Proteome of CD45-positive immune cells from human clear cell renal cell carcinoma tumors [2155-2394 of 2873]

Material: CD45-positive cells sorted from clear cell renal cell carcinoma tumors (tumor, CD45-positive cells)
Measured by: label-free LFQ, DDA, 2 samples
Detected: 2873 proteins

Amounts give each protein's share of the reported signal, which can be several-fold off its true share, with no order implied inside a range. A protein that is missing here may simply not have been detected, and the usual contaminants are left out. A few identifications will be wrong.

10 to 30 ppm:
ANKRD22 – Ankyrin repeat domain-containing protein 22
AP3M1 – AP-3 complex subunit mu-1
CRELD2 – Protein disulfide isomerase CRELD2
DAP3 – Small ribosomal subunit protein mS29
EPN1 – Epsin-1
GORASP2 – Golgi reassembly-stacking protein 2
MXRA7 – Matrix-remodeling-associated protein 7
PDLIM5 – PDZ and LIM domain protein 5
PRPF4 – U4/U6 small nuclear ribonucleoprotein Prp4
TBCB – Tubulin-folding cofactor B

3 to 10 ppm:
AAAS – Aladin
ABCE1 – ATP-binding cassette sub-family E member 1
ABI3 – ABI gene family member 3
ACP2 – Lysosomal acid phosphatase
ACTR1B – Beta-centractin
ADRM1 – Proteasomal ubiquitin receptor ADRM1
ADSS1 – Adenylosuccinate synthetase isozyme 1
AFM – Afamin
AGPAT5 – 1-acyl-sn-glycerol-3-phosphate acyltransferase epsilon
AKT1/AKT3/AKT2 – RAC-alpha serine/threonine-protein kinase
AMACR – Alpha-methylacyl-CoA racemase
ANG – Angiogenin
ANKRD13A/ANKRD13D – Ankyrin repeat domain-containing protein 13A
ANKRD44 – Serine/threonine-protein phosphatase 6 regulatory ankyrin repeat subunit B
AOC3 – Amine oxidase [copper-containing] 3
AP1G1 – AP-1 complex subunit gamma-1
AP1M1 – AP-1 complex subunit mu-1
APOOL – MICOS complex subunit MIC27
ARMC1 – Armadillo repeat-containing protein 1
ARMT1 – Damage-control phosphatase ARMT1
ARSA – Arylsulfatase A
ASPN – Asporin
ATAD1 – Outer mitochondrial transmembrane helix translocase
ATG3 – Ubiquitin-like-conjugating enzyme ATG3
ATP6AP1 – V-type proton ATPase subunit S1
BAZ1B – Tyrosine-protein kinase BAZ1B
BRIX1 – Ribosome biogenesis protein BRX1 homolog
BTF3 – Transcription factor BTF3
C1RL – Complement C1r subcomponent-like protein
C4BPB – C4b-binding protein beta chain
C5AR1 – C5a anaphylatoxin chemotactic receptor 1
C8orf82 – UPF0598 protein C8orf82
CA12 – Carbonic anhydrase 12
CA9 – Carbonic anhydrase 9
CAPN2 – Calpain-2 catalytic subunit
CAPRIN1 – Caprin-1
CASP4/CASP5 – Caspase-4
CAV2 – Caveolin-2
CD300A – CMRF35-like molecule 8
CD3G – T-cell surface glycoprotein CD3 gamma chain
CDC40 – Pre-mRNA-processing factor 17
CDC42BPB – Serine/threonine-protein kinase MRCK beta
CDH13 – Cadherin-13
CDH5 – Cadherin-5
CETN2 – Centrin-2
CHAD – Chondroadherin
CHP1 – Calcineurin B homologous protein 1
CIAO1 – Probable cytosolic iron-sulfur protein assembly protein CIAO1
CKB – Creatine kinase B-type
CMC2 – COX assembly mitochondrial protein 2 homolog
COA4 – Cytochrome c oxidase assembly factor 4 homolog, mitochondrial
COMMD4 – COMM domain-containing protein 4
COMMD9 – COMM domain-containing protein 9
CPQ – Carboxypeptidase Q
CPSF2 – Cleavage and polyadenylation specificity factor subunit 2
CTTN – Src substrate cortactin
CYFIP1 – Cytoplasmic FMR1-interacting protein 1
DDX42 – ATP-dependent RNA helicase DDX42
DGUOK – Deoxyguanosine kinase, mitochondrial
DNAJC10 – DnaJ homolog subfamily C member 10
DPT – Dermatopontin
DYNC1LI1 – Cytoplasmic dynein 1 light intermediate chain 1
EGFR – Epidermal growth factor receptor
EIF1/EIF1B – Eukaryotic translation initiation factor 1
EIF3G – Eukaryotic translation initiation factor 3 subunit G
EIF3J – Eukaryotic translation initiation factor 3 subunit J
EML2 – Echinoderm microtubule-associated protein-like 2
ENDOD1 – Endonuclease domain-containing 1 protein
ENG – Endoglin
ENPP4 – Bis(5'-adenosyl)-triphosphatase ENPP4
EPCAM – Epithelial cell adhesion molecule
EPS15 – Epidermal growth factor receptor substrate 15
ESAM – Endothelial cell-selective adhesion molecule
F11R – Junctional adhesion molecule A
FABP3 – Fatty acid-binding protein, heart
FAF2 – FAS-associated factor 2
FKBP10 – Peptidyl-prolyl cis-trans isomerase FKBP10
FKBP8 – Peptidyl-prolyl cis-trans isomerase FKBP8
GAPVD1 – GTPase-activating protein and VPS9 domain-containing protein 1
GATAD2B – Transcriptional repressor p66-beta
GHDC – GH3 domain-containing protein
GIMAP8 – GTPase IMAP family member 8
GOLGA2 – Golgin subfamily A member 2
GOLPH3 – Golgi phosphoprotein 3
HNMT – Histamine N-methyltransferase
HRG – Histidine-rich glycoprotein
HSPH1 – Heat shock protein 105 kDa
ISCU – Iron-sulfur cluster assembly enzyme ISCU
ITGA1 – Integrin alpha-1
ITGA3 – Integrin alpha-3
ITIH3 – Inter-alpha-trypsin inhibitor heavy chain H3
ITPR2 – Inositol 1,4,5-trisphosphate-gated calcium channel ITPR2
KIF13B – Kinesin-like protein KIF13B
KPNA1 – Importin subunit alpha-5
LANCL2 – LanC-like protein 2
LRRC47 – Leucine-rich repeat-containing protein 47
LRRK2 – Leucine-rich repeat serine/threonine-protein kinase 2
MACF1 – Microtubule-actin cross-linking factor 1, isoforms 1/2/3/4/5
MAN1A1 – Mannosyl-oligosaccharide 1,2-alpha-mannosidase IA
MAPK3 – Mitogen-activated protein kinase 3
MAPKAPK2 – MAP kinase-activated protein kinase 2
MAVS – Mitochondrial antiviral-signaling protein
MBD2 – Methyl-CpG-binding domain protein 2
MEMO1 – Protein MEMO1
MFF – Mitochondrial fission factor
MIA3 – Transport and Golgi organization protein 1 homolog
MMAB – Corrinoid adenosyltransferase MMAB
MPDU1 – Mannose-P-dolichol utilization defect 1 protein
MRPL1 – Large ribosomal subunit protein uL1m
MRPL11 – Large ribosomal subunit protein uL11m
MRPL13 – Large ribosomal subunit protein uL13m
MRPL24 – Large ribosomal subunit protein uL24m
MRPL3 – Large ribosomal subunit protein uL3m
MRPL38 – Large ribosomal subunit protein mL38
MRPL39 – Large ribosomal subunit protein mL39
MRPL45 – Large ribosomal subunit protein mL45
MRPL49 – Large ribosomal subunit protein mL49
MRPS17 – Small ribosomal subunit protein uS17m
MRPS22 – Small ribosomal subunit protein mS22
MRPS35 – Small ribosomal subunit protein mS35
MRPS6 – Small ribosomal subunit protein bS6m
MTREX – Exosome RNA helicase MTR4
MYO1D – Unconventional myosin-Id
NCSTN – Nicastrin
NDUFA11 – NADH dehydrogenase [ubiquinone] 1 alpha subcomplex subunit 11
NDUFAF3 – NADH dehydrogenase [ubiquinone] 1 alpha subcomplex assembly factor 3
NENF – Neudesin
NSDHL – Sterol-4-alpha-carboxylate 3-dehydrogenase, decarboxylating
NUP153 – Nuclear pore complex protein Nup153
NUP43 – Nucleoporin Nup43
NUP58 – Nucleoporin p58/p45
NUP88 – Nuclear pore complex protein Nup88
OGDHL – 2-oxoglutarate dehydrogenase-like, mitochondrial
OSBPL3/OSBPL6 – Oxysterol-binding protein-related protein 3
PABPC4 – Polyadenylate-binding protein 4
PAPSS2 – Bifunctional 3'-phosphoadenosine 5'-phosphosulfate synthase 2
PBDC1 – Protein PBDC1
PCNA – Proliferating cell nuclear antigen
PDCD10 – Programmed cell death protein 10
PDK2 – [Pyruvate dehydrogenase (acetyl-transferring)] kinase isozyme 2, mitochondrial
PDLIM1 – PDZ and LIM domain protein 1
PDLIM2 – PDZ and LIM domain protein 2
PES1 – Pescadillo homolog
PI4K2A – Phosphatidylinositol 4-kinase type 2-alpha
PIGS – GPI-anchor transamidase component PIGS
PIK3CD – Phosphatidylinositol 4,5-bisphosphate 3-kinase catalytic subunit delta isoform
PITHD1 – PITH domain-containing protein 1
POGLUT3 – Protein O-glucosyltransferase 3
POLR2E – DNA-directed RNA polymerases I, II, and III subunit RPABC1
PPCS – Phosphopantothenate--cysteine ligase
PPIE – Peptidyl-prolyl cis-trans isomerase E
PPIL1 – Peptidyl-prolyl cis-trans isomerase-like 1
PPP1CC – Serine/threonine-protein phosphatase PP1-gamma catalytic subunit
PPP1R18 – Phostensin
PRELP – Prolargin
PRKCA – Protein kinase C alpha type
PRKRA – Interferon-inducible double-stranded RNA-dependent protein kinase activator A
PRPF31 – U4/U6 small nuclear ribonucleoprotein Prp31
PRRC1 – Protein PRRC1
PSME3 – Proteasome activator complex subunit 3
PZP – Pregnancy zone protein
QARS1 – Glutamine--tRNA ligase
QPCT – Glutaminyl-peptide cyclotransferase
RALA – Ras-related protein Ral-A
RASGRP4 – RAS guanyl-releasing protein 4
RBM22 – Pre-mRNA-splicing factor RBM22
RBM26 – RNA-binding protein 26
RDH11 – Retinol dehydrogenase 11
RDX – Radixin
RELA – Transcription factor p65
REN – Renin
RGS10 – Regulator of G-protein signaling 10
RIPOR2 – Rho family-interacting cell polarization regulator 2
RRAS – Ras-related protein R-Ras
RTCA – RNA 3'-terminal phosphate cyclase
S100A16 – Protein S100-A16
SAE1 – SUMO-activating enzyme subunit 1
SCAMP1 – Secretory carrier-associated membrane protein 1
SDR39U1 – Epimerase family protein SDR39U1
SDSL – Serine dehydratase-like
SEC16A – Protein transport protein Sec16A
SEC63 – Translocation protein SEC63 homolog
SEL1L – Protein sel-1 homolog 1
SEPHS1 – Selenide, water dikinase 1
SERPINA6 – Corticosteroid-binding globulin
SF3B5 – Splicing factor 3B subunit 5
SH3GLB2 – Endophilin-B2
SHMT1 – Serine hydroxymethyltransferase, cytosolic
SIPA1 – Signal-induced proliferation-associated protein 1
SLC12A9 – Solute carrier family 12 member 9
SLC25A22/SLC25A18 – Mitochondrial glutamate carrier 1
SLC4A4 – Electrogenic sodium bicarbonate cotransporter 1
SLPI – Antileukoproteinase
SMARCD2/SMARCD3 – SWI/SNF-related matrix-associated actin-dependent regulator of chromatin subfamily D member 2
SMS – Spermine synthase
SNX27 – Sorting nexin-27
SORBS2 – Sorbin and SH3 domain-containing protein 2
SPTLC1 – Serine palmitoyltransferase 1
SRPRA – Signal recognition particle receptor subunit alpha
STAB1 – Stabilin-1
STBD1 – Starch-binding domain-containing protein 1
STK38 – Serine/threonine-protein kinase 38
STMN1 – Stathmin
SUGT1 – Protein SGT1 homolog
SUPT5H – Transcription elongation factor SPT5
SYPL1 – Synaptophysin-like protein 1
TANGO2 – Transport and Golgi organization protein 2 homolog
TCERG1 – Transcription elongation regulator 1
THNSL1 – Threonine synthase-like 1
THYN1 – Thymocyte nuclear protein 1
TIMM44 – Mitochondrial import inner membrane translocase subunit TIM44
TMEM33 – Transmembrane protein 33
TNS1 – Tensin-1
TOR1A – Torsin-1A
TSPAN14 – Tetraspanin-14
TSTD1 – Thiosulfate:glutathione sulfurtransferase
TUBB4A – Tubulin beta-4A chain
TUBB6 – Tubulin beta-6 chain
UBA3 – NEDD8-activating enzyme E1 catalytic subunit
UBE2K – Ubiquitin-conjugating enzyme E2 K
UFM1 – Ubiquitin-fold modifier 1
UROD – Uroporphyrinogen decarboxylase
USP9X – Ubiquitin carboxyl-terminal hydrolase 9X
UTRN – Utrophin
VPS33A – Vacuolar protein sorting-associated protein 33A
WASF2 – Actin-binding protein WASF2
XPC – DNA repair protein complementing XP-C cells
XPNPEP1 – Xaa-Pro aminopeptidase 1
YAP1 – Transcriptional coactivator YAP1
YOD1 – Ubiquitin thioesterase OTU1